**PF07_0047, Putative cell division cycle ATPase, Plasmodium falciparum [P46468]**

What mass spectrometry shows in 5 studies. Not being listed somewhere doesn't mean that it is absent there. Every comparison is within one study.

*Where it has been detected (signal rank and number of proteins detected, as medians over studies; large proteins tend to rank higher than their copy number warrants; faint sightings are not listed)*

* cultured cells [rank 470 of 3800 (2 studies, 250 to 690)]
* gametocytes [rank 550 of 3300 (2 studies, 300 to 790)]
* asexual blood stage (Plasmodium falciparum with Homo sapiens) [rank 1100 of 5900 (1 study)]
* ookinetes [rank 670 of 1400 (1 study)]

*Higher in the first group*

* Plasmodium falciparum gametocytes in cultured human red blood cells; GD1 knockout vs wild type, day 5: 1.5-fold (n=5)